# family with sequence similarity 129, member Ab (fam129ab) in Danio rerio

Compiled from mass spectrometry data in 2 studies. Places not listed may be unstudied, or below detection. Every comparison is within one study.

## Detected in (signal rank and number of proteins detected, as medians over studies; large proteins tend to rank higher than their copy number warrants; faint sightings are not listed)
- ventricle — no. 2500 of 5000 (1 study)
- atrium — no. 3300 of 5300 (1 study)
- larval trunk — no. 3800 of 6800 (1 study)